Title: UBXN7 – UBX domain-containing protein 7 in Bos taurus

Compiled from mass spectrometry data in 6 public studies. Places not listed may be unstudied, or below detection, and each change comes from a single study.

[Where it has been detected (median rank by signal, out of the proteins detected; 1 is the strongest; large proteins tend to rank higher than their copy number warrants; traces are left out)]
testis [#1100 of 4400 (1 study)]
submandibular gland [#1800 of 3100 (1 study)]
arcuate nucleus [#2200 of 4300 (1 study)]
MDBK cells (Bos taurus with Caprine alphaherpesvirus 1) [#2000 of 3100 (1 study)]
granulosa cells [#2300 of 4100 (1 study)]
MDBK cells [#2000 of 3100 (1 study)]
anterior pituitary [#2200 of 3800 (1 study)]